# PA1340 Amino acid ABC transporter membrane protein, Pseudomonas aeruginosa [Q9I404]

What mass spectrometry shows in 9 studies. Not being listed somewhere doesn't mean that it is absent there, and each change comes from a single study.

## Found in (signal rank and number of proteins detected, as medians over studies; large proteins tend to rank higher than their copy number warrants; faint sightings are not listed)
• cultured cells (Pseudomonas aeruginosa with Pseudomonas phage WCHPA-P1)	no. 840 of 3400 (1 study)
• cultured cells	no. 800 of 2800 (7 studies, 490 to 1800)
• intracellular in epithelial cells (Pseudomonas aeruginosa with Homo sapiens)	no. 1000 of 4200 (1 study)
• cultured cells (Pseudomonas aeruginosa with Pseudomonas phage phiKZ)	no. 1700 of 2700 (1 study)